== Slc10a1 Hepatic sodium/bile acid cotransporter in Mus musculus [O08705] ==

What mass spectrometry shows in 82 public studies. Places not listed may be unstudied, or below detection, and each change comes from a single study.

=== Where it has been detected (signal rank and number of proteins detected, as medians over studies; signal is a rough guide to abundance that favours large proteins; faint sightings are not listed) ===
- primary hepatocytes; #860 of 4900 (2 studies, 820 to 910)
- liver; #1000 of 5100 (74 studies, middle half 700 to 1700)
- hepatocytes; #920 of 3900 (5 studies, 480 to 2300)
- liver sinusoidal endothelial cells; #3900 of 6500 (1 study)
- large intestine; #4600 of 7300 (1 study)

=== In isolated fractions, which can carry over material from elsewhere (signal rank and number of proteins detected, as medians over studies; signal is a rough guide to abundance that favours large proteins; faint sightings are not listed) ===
- liver, membranes; #360 of 3500 (1 study)
- liver, mitochondria; #440 of 2200 (1 study)
- liver, cytoplasm; #1000 of 6600 (1 study)

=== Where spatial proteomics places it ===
- plasma membrane; liver

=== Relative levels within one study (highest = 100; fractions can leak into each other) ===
- liver 100, brain 5, kidney 3
- liver 100, kidney 6, brain 4
- liver 100, large intestine 56

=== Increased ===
- 4 weeks vs 1 week of age [liver of C57BL/6J mice]: 3.2x (n=10)
- Suox knockout vs wild type [liver of mice]: 1.8x (n=5)
- p62 S351A knock-in vs p62 wild type, both with hepatocyte Atg7 knockout [cytoplasmic fraction of livers from 3-month-old C57BL/6 mice]: 3.3x
- p62 T352A knock-in vs p62 wild type, both with hepatocyte Atg7 knockout [cytoplasmic fraction of livers from 3-month-old C57BL/6 mice]: 3.7x
- treadmill exercise training vs sedentary, both on a high-fat diet [liver of mice]: 2x (n=8)

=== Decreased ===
- 4 weeks vs 1 week of age [kidney of C57BL/6J mice]: 1.8x (n=10)
- DEN-induced tumor vs saline-treated liver [mitochondria isolated from liver of adult C3H/HeJ mice]: 4.9x (n=8)
- DEN-induced tumor vs nontumor tissue of DEN-treated mice [mitochondria isolated from liver of adult C3H/HeJ mice]: 2.9x (n=9)
- Apc/Smad4 intestinal cancer cachexia vs wild-type littermates, females [liver of C57BL/6N-background mice]: 1.6x (n=2)
- Apc/Smad4 intestinal cancer cachexia vs wild-type littermates, males [liver of C57BL/6N-background mice]: 1.5x (n=2)
- CGI-58 ASO vs control ASO, both on CDAHFD [liver of mice fed a choline-deficient, L-amino acid-defined, high-fat diet]: 1.9x (n=6)
- CCl4 vs olive oil control [liver of male C57BL/6 mice]: 1.5x (n=3)
- IMT vs vehicle, both on a chow diet [ultrapure mitochondria isolated from liver of adult male C57BL/6N mice on a chow diet]: 2x (n=3)
- hepatocyte Tsc1 knockout vs wild type [livers of adult female mice after 24 h fasting]: 1.4x (n=4)
- hepatocyte Tsc1 knockout with RagA GTP vs wild type [livers of adult female mice after 24 h fasting]: 5x (n=4)
- advanced NASH (fibrotic) vs normal [liver of mice]: 1.6x (n=8)
- high-fat diet vs regular chow diet, 6 months [liver of Ldlr-deficient mice]: 1.7x (n=6)
- liver-specific Lonp1 knockout vs wild type [liver of mice]: 3.9x (n=3)
- hepatocyte-specific Atg7 knockout vs control [cytoplasmic fraction of livers from 3-month-old C57BL/6 mice]: 7.4x
- hepatocyte Atg7 knockout with p62 S351A vs control [cytoplasmic fraction of livers from 3-month-old C57BL/6 mice]: 2.8x
- partial hepatectomy vs control [liver of mice]: 1.7x (n=7)
- fast food-mimicking diet vs low-fat diet, both at 22 °C for 24 weeks [liver of adult male mice]: 2.1x (n=6)
- high-fat diet vs low-fat diet [liver of mice]: 1.7x (n=5)
- high-fat diet vs normal chow diet [liver of mice]: 2.8x (n=8)
- high-fat diet vs control diet [visceral white adipose tissue of adult male C57BL/6 mice]: 2.5x (n=6)
- high-fat diet in low responders vs control diet [visceral white adipose tissue of adult male C57BL/6 mice]: 1.9x (n=6)

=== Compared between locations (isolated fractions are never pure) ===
- kidney vs liver, ZT10 [Mus musculus nuclear extract]: quantified only in Liver ZT10 (n=3)
- liver vs brain [Mus musculus]: 20x higher (n=2)
- liver vs brain [Mus musculus]: 22x higher (n=2)
- lung vs liver, ZT10 [Mus musculus nuclear extract]: quantified only in Liver ZT10 (n=3)